# Glycine max GLYMA_06G005600, Nucleoside phosphorylase domain-containing protein

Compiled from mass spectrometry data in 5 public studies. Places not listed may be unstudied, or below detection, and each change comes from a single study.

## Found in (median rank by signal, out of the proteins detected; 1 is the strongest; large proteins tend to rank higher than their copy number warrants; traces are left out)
- root: no. 1700 of 5500 (1 study)
- leaf: no. 1200 of 1900 (3 studies, 1200 to 1400)
- seed: no. 1900 of 3500 (1 study)